SCO1511 – DUF349 domain-containing protein, Streptomyces coelicolor [Q8CK26]

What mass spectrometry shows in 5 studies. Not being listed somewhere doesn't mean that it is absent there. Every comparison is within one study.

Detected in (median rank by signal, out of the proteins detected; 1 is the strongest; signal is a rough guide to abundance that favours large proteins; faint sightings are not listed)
cultured cells	rank 280 of 1900 (4 studies, 210 to 340)

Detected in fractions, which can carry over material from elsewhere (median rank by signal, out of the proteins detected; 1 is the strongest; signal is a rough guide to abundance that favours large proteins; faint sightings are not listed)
cultured cells, 70S ribosome fraction	rank 63 of 390 (1 study)

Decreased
70S ribosome fractions from Streptomyces coelicolor A3(2) wblC deletion mutant cells vs 70S ribosome fractions from wild-type Streptomyces coelicolor A3(2) cells | wblC deletion vs wild type, both treated with tetracycline | 1.6-fold (n=4)